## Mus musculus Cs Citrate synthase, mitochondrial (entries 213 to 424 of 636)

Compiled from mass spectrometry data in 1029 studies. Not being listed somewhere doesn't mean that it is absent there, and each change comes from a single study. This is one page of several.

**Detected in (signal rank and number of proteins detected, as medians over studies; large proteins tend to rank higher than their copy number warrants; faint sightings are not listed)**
- cardiac endothelial cells [#170 of 2100 (1 study)]
- back skin dermis [#160 of 1900 (1 study)]
- ovary [#310 of 6900 (2 studies, 290 to 320)]
- lung [#260 of 5000 (22 studies, middle half 220 to 440)]
- germinal vesicle oocytes [#230 of 3800 (2 studies, 170 to 290)]
- ear dermis [#170 of 2000 (1 study)]
- activated splenocytes [#270 of 5000 (1 study)]
- splenic red pulp macrophages [#300 of 6400 (1 study)]
- visceral adipose tissue [#300 of 6300 (2 studies, 92 to 520)]
- tenocytes [#300 of 6200 (1 study)]
- Pfa1 cells [#240 of 4100 (1 study)]
- activated T cells [#180 of 2300 (1 study)]
- colon crypt stem cells [#160 of 1600 (1 study)]
- bone marrow-derived macrophages [#230 of 3600 (13 studies, middle half 170 to 270)]
- leukemia stem cells [#310 of 6100 (2 studies, 220 to 390)]
- peritoneal mast cells [#270 of 4700 (1 study)]
- lung tumor [#280 of 5000 (2 studies, 270 to 290)]
- embryo head [#340 of 7400 (1 study)]
- monocytic MDSCs [#170 of 1900 (1 study)]
- morula [#200 of 2400 (4 studies, 71 to 230)]
- lacrimal gland [#160 of 1500 (1 study)]
- oocytes [#190 of 2000 (7 studies, 110 to 670)]
- heart endothelial cells [#120 of 820 (1 study)]
- skin fibroblasts [#300 of 5400 (1 study)]
- bone marrow pro/pre-B cells [#270 of 4200 (1 study)]
- CT26 cells [#190 of 2100 (1 study)]
- spinal cord stem cell cultures [#300 of 4900 (1 study)]
- full-grown oocytes [#240 of 3200 (2 studies, 170 to 310)]
- naive CD8+ T cells [#290 of 4700 (2 studies, 140 to 440)]
- gastruloids [#300 of 5000 (1 study)]
- CGR8 cells [#330 of 6000 (1 study)]
- liver [#290 of 4500 (97 studies, middle half 220 to 420)]
- liver endothelial cells [#280 of 4100 (1 study)]
- carotid artery [#75 of 300 (1 study)]
- sciatic nerve [#320 of 5500 (6 studies, 180 to 460)]
- Paneth cells (Mus musculus with Salmonella enterica) [#300 of 4600 (1 study)]
- pluripotent stem cells [#370 of 7000 (1 study)]
- Hoxb8 progenitor cells [#300 of 4800 (1 study)]
- peritoneal macrophages [#360 of 6800 (1 study)]
- neocortex [#320 of 5100 (1 study)]
- pancreatic epithelial cells [#320 of 5400 (1 study)]
- trachea [#160 of 1300 (1 study)]
- liver-recruited macrophages [#300 of 4600 (1 study)]
- primary hepatocytes [#320 of 4900 (2 studies, 170 to 460)]
- peritoneal exudate cells [#310 of 4700 (1 study)]
- 8-cell embryo [#200 of 1900 (4 studies, 72 to 230)]
- neural progenitor cells [#220 of 2400 (3 studies, 110 to 680)]
- hematopoietic progenitor cells [#370 of 6600 (1 study)]
- calvarial osteoblasts [#320 of 4800 (1 study)]
- Paneth cells [#310 of 4600 (1 study)]
- natural killer cells [#320 of 4600 (2 studies, 220 to 420)]
- prostate [#260 of 3100 (2 studies, 220 to 300)]
- intestinal juice [#91 of 360 (1 study)]
- pericytes [#340 of 5000 (1 study)]
- T-cell blasts [#310 of 4100 (1 study)]
- hippocampal graft (Homo sapiens with Mus musculus) [#420 of 7600 (1 study)]
- cortical neurons (Mus musculus with West Nile virus) [#340 of 4800 (1 study)]
- mast cells [#410 of 6600 (1 study)]
- 4-cell embryo [#210 of 1700 (4 studies, 69 to 220)]
- immortalized bone marrow-derived macrophages [#340 of 4400 (5 studies, 230 to 1100)]
- cortical astrocytes [#320 of 3900 (2 studies, 250 to 390)]
- RAW264.7 cells (Mus musculus with Streptococcus suis) [#270 of 2800 (1 study)]
- colon secretory progenitor cells [#180 of 1100 (1 study)]
- lung neutrophils [#330 of 4000 (2 studies, 250 to 410)]
- skeletal muscle endothelial cells [#150 of 810 (1 study)]
- pancreas [#360 of 4800 (4 studies, 340 to 540)]
- blood myeloid cells [#410 of 6000 (1 study)]
- hematopoietic stem cells [#210 of 1500 (3 studies, 70 to 670)]
- 1-cell embryo [#240 of 2000 (2 studies)]
- bone marrow neutrophils [#330 of 3700 (4 studies, 130 to 550)]
- lung adenocarcinoma cells [#400 of 5500 (1 study)]
- 2-cell embryo [#230 of 1800 (2 studies, 230 to 240)]
- immortalized macrophages [#320 of 3400 (2 studies, 200 to 440)]
- podocytes [#400 of 5500 (2 studies, 170 to 640)]
- splenic CD4+ T cells [#230 of 1700 (1 study)]
- LLC cells [#410 of 5500 (1 study)]
- bone marrow-derived macrophages (Mus musculus with Mycobacterium avium) [#260 of 2100 (1 study)]
- tail tendon [#270 of 2300 (1 study)]
- saliva [#290 of 2700 (1 study)]
- skin [#290 of 2600 (4 studies, 150 to 470)]
- colonic mucus [#220 of 1500 (1 study)]
- liver sinusoidal endothelial cells [#460 of 6500 (1 study)]
- embryonic stem cells [#410 of 4900 (26 studies, middle half 350 to 580)]
- B16-F10 cells [#500 of 7400 (1 study)]
- B16 cells [#440 of 5600 (1 study)]
- small cell lung cancer cells [#450 of 5700 (1 study)]
- AML cells [#450 of 5600 (1 study)]
- lung endothelial cells [#180 of 900 (1 study)]
- Hoxb8-FL cells [#310 of 2600 (1 study)]
- kidney tubules [#480 of 6100 (2 studies, 450 to 510)]
- alveolar type 2 cells [#380 of 3700 (1 study)]
- activated CD4+ T cells [#420 of 4600 (2 studies, 400 to 440)]
- Ba/F3 cells [#430 of 4900 (3 studies, 430 to 540)]
- naive CD4+ T cells [#370 of 3500 (4 studies, 220 to 550)]
- alveolar macrophages [#400 of 4000 (1 study)]
- blood progenitor cells [#570 of 8300 (1 study)]
- lens [#350 of 3100 (2 studies, 320 to 380)]
- skeletal muscle fibers [#240 of 1500 (3 studies, 35 to 240)]
- metaphase II oocytes [#260 of 1600 (1 study)]
- preCFU-E bone marrow progenitors [#420 of 4400 (1 study)]
- RIL-175 cells [#280 of 1900 (1 study)]
- J774A.1 cells (Mus musculus with Mycobacterium smegmatis) [#140 of 430 (1 study)]
- lymph node T cells [#550 of 7000 (1 study)]
- cone photoreceptors [#220 of 1100 (1 study)]
- MC3T3 cells [#150 of 480 (1 study)]
- Th2 cells [#580 of 7200 (2 studies, 300 to 860)]
- small mesenteric artery [#220 of 1100 (1 study)]
- cortical cultures [#350 of 2700 (2 studies, 78 to 630)]
- cornea (Mus musculus with Homo sapiens) [#200 of 830 (1 study)]
- 3T3-L1 adipocytes [#380 of 3000 (1 study)]
- sublingual gland [#440 of 3900 (1 study)]
- kidney cortex [#310 of 1700 (2 studies, 160 to 450)]
- B cells [#580 of 6000 (3 studies, 120 to 1400)]
- pre-B cells [#410 of 3000 (2 studies, 330 to 490)]
- peripheral nerve [#410 of 2900 (1 study)]
- feces (microbial community with Mus musculus) [#180 of 530 (2 studies, 120 to 240)]
- retinal progenitor cells [#540 of 4700 (1 study)]
- cornea [#250 of 1000 (2 studies, 210 to 290)]
- hepatocellular carcinoma tumor [#270 of 1100 (1 study)]
- tendon [#440 of 3000 (2 studies, 340 to 530)]
- gonadal white adipose tissue [#260 of 1000 (1 study)]
- ML-1 cells [#690 of 7000 (1 study)]
- humerus [#130 of 240 (1 study)]
- brain interstitial fluid [#190 of 510 (1 study)]
- cecal submucosal edema [#390 of 2100 (1 study)]
- intestinal dendritic cells [#210 of 580 (1 study)]
- colon tuft cells [#250 of 830 (1 study)]
- oocytes and preimplantation embryos [#450 of 2600 (1 study)]
- dorsal root ganglion macrophages [#380 of 1900 (1 study)]
- intestinal villus [#280 of 1000 (1 study)]
- preMegE bone marrow progenitors [#580 of 4200 (1 study)]
- rod photoreceptors [#300 of 1100 (1 study)]
- pancreatic cancer organoids [#680 of 5100 (1 study)]
- bone marrow myeloid cells [#160 of 300 (1 study)]
- cochlea [#360 of 1300 (1 study)]
- TtT/GF cells [#450 of 2000 (1 study)]
- lung tumor-derived cells [#440 of 1800 (1 study)]
- reticulocytes [#470 of 2000 (1 study)]
- LSK hematopoietic stem and progenitor cells [#430 of 1500 (1 study)]
- tear fluid [#420 of 1300 (2 studies, 410 to 440)]
- induced regulatory T cells [#820 of 3800 (1 study)]
- periodontal ligament [#300 of 500 (1 study)]
- lineage-negative bone marrow cells [#860 of 4000 (1 study)]
- urine [#490 of 1300 (2 studies, 320 to 660)]
- bone marrow stromal cells [#400 of 800 (1 study)]
- seminal vesicle [#340 of 560 (1 study)]
- intestinal smooth muscle [#460 of 960 (1 study)]
- abscess interface (Mus musculus with Staphylococcus aureus) [#710 of 2200 (1 study)]
- dendritic cells [#380 of 560 (1 study)]
- mammary tumor cells [#850 of 2800 (2 studies, 360 to 1400)]
- cortical projection neurons [#640 of 1400 (1 study)]
- nucleus pulposus [#1200 of 4300 (1 study)]
- feces [#580 of 990 (1 study)]
- cerebrospinal fluid [#840 of 1800 (3 studies, 430 to 1200)]
- kidney abscess (Mus musculus with Staphylococcus aureus) [#930 of 2100 (1 study)]
- blood plasma [#1000 of 2400 (1 study)]
- intestinal crypts [#1400 of 3800 (2 studies, 1200 to 1500)]
- MH22a cells [#2000 of 6300 (1 study)]
- E0771 cells [#2100 of 6000 (1 study)]
- synovial fluid [#1300 of 2000 (1 study)]
- mammary xenograft tumor (Homo sapiens with Mus musculus) [#3200 of 8100 (1 study)]

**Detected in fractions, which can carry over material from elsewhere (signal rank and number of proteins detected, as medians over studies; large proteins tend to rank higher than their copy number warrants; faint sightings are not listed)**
- brown adipocytes, mitochondria [#3 of 3200 (1 study)]
- bone marrow, membranes [#23 of 8500 (1 study)]
- mesothelial cells, membranes [#23 of 6000 (1 study)]
- small intestinal epithelial cells, membranes [#28 of 6400 (1 study)]
- cortical neuron soma, soma [#27 of 5800 (1 study)]
- striatum, synaptic mitochondria [#14 of 1000 (1 study)]
- cerebellar neurons, axons [#15 of 1100 (1 study)]
- hippocampus, P2 membrane fraction [#28 of 2900 (1 study)]
- prefrontal cortex, synaptic membranes [#29 of 3100 (1 study)]
- skeletal muscle, mitochondria [#10 of 340 (3 studies, 8 to 26)]
- brown adipose tissue, mitochondria [#19 of 1100 (7 studies, 7 to 34)]
- cerebral cortex, synaptic fraction [#24 of 1700 (1 study)]
- striatum, synaptosomes [#40 of 4300 (2 studies, 29 to 51)]
- synaptosomes [#30 of 2300 (2 studies, 28 to 32)]
- kidney tubular epithelial cells, mitochondria [#24 of 1400 (1 study)]
- cerebral cortex, synaptosomes [#58 of 6400 (2 studies, 52 to 63)]
- hippocampus, synaptosomes [#45 of 3900 (6 studies, 12 to 57)]
- hepatic stellate cells, membranes [#47 of 3900 (1 study)]
- cerebellum, synaptic membranes [#43 of 3000 (1 study)]
- heart left ventricle, soluble fraction [#49 of 3800 (1 study)]
- brain, mitochondria [#39 of 2400 (3 studies, 29 to 40)]
- heart, mitochondria [#24 of 890 (16 studies, middle half 16 to 44)]
- hippocampus, synaptic membranes [#45 of 2900 (1 study)]
- cortical neuron neurites, neurites [#58 of 4500 (1 study)]
- cerebral cortex, synaptoneurosomes [#66 of 5500 (2 studies, 37 to 96)]
- skeletal muscle, soluble fraction [#50 of 3100 (1 study)]
- retina, membranes [#59 of 4200 (1 study)]
- striatum, synaptic membranes [#49 of 2700 (2 studies, 10 to 88)]
- embryonic fibroblasts, chromatin gradient fraction 5 [#23 of 570 (1 study)]
- gastrocnemius muscle, soluble fraction [#72 of 4300 (1 study)]
- brain, membranes [#68 of 3700 (4 studies, 34 to 120)]
- heart, membranes [#70 of 3800 (2 studies, 56 to 83)]
- inferior colliculus, synaptosome-enriched P2 fraction [#84 of 4700 (1 study)]
- kidney, nuclear extract [#110 of 7200 (1 study)]
- C2C12 cells, cytoplasm [#110 of 6900 (1 study)]
- heart, decellularized extracellular matrix [#67 of 2600 (1 study)]
- cortical neurons, axons [#45 of 1100 (1 study)]
- retina photoreceptor segments, photoreceptor segments [#74 of 3000 (1 study)]
- lung, nuclear extract [#120 of 7400 (1 study)]
- brain, synaptosomes [#59 of 1800 (1 study)]
- splenic dendritic cells, intracellular compartment [#55 of 1500 (1 study)]
- brain and spinal cord, myelin [#96 of 4400 (1 study)]
- striatum synaptosomes, synaptosomes [#78 of 2500 (1 study)]
- skeletal muscle, cytosol [#61 of 1500 (1 study)]
- striatum, crude synaptosomes [#47 of 830 (1 study)]
- frontal cortex, synaptosomes [#93 of 3000 (1 study)]
- hippocampus, FACS-sorted mossy fiber synaptosomes [#90 of 2400 (1 study)]
- brain, amyloid plaques [#49 of 610 (1 study)]
- liver, nuclear extract [#160 of 6500 (1 study)]
- liver, extracellular vesicles [#74 of 1400 (1 study)]
- cerebral cortex, synaptic membranes [#68 of 1100 (1 study)]